Rattus norvegicus Med19 (Mediator of RNA polymerase II transcription subunit 19) [D3ZAP1]

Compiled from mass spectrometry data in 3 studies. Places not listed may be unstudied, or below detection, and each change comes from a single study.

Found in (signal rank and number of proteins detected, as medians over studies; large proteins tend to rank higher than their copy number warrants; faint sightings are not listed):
  INS-1E cells: #4100 of 10000 (1 study)
  R28 cells: #2800 of 4200 (1 study)
  bone marrow mesenchymal stromal cells: #4200 of 7300 (1 study)

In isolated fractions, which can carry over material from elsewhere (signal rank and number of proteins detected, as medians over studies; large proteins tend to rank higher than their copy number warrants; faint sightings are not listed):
  INS-1E cells, membranes: #2200 of 9300 (1 study)
  INS-1E cells, nucleus: #2400 of 9300 (1 study)

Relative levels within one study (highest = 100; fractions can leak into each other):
  fractions of INS-1E cells: nucleus 100, membranes 96, whole 41, cytoplasm 10

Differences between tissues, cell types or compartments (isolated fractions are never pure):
  cytoplasm vs total lysate, in Rattus norvegicus INS-1E cells: 5.4× lower (n=3)
  membrane fraction vs total lysate, in Rattus norvegicus INS-1E cells: 2× higher (n=3)
  nucleus vs total lysate, in Rattus norvegicus INS-1E cells: 2.3× higher (n=3)